Bos taurus DPP9 (Dipeptidyl peptidase 9)

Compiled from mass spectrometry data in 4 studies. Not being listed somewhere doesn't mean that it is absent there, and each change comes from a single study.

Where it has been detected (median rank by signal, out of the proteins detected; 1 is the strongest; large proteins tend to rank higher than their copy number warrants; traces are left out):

  MDBK cells; rank 1300 of 3100 (1 study)
  MDBK cells (Bos taurus with Caprine alphaherpesvirus 1); rank 1400 of 3100 (1 study)
  granulosa cells; rank 2000 of 4100 (1 study)
  myoblasts; rank 2700 of 4800 (1 study)
  kidney; rank 3300 of 5200 (1 study)

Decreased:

  conventional differentiation medium vs undifferentiated myoblasts in myoblast medium [primary bovine myoblast lines derived from skeletal muscle and expanded in culture]: 1.5x (n=2)